DUXB Double homeobox protein B in Homo sapiens

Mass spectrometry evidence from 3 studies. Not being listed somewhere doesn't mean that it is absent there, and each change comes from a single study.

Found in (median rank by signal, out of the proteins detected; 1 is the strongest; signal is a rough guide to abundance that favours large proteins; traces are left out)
• foreskin fibroblasts  rank 1500 of 2600 (1 study)
• colon organoids  rank 3400 of 7500 (1 study)
• colon goblet cells  rank 3800 of 6800 (1 study)
• transplanted colon organoids  rank 4600 of 6700 (1 study)

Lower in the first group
• iPSC 201B7 vs parental dermal fibroblasts [human induced pluripotent stem cells 201B7 vs human dermal fibroblasts HDF1388 in culture]: quantified only in Fibroblasts (n=3)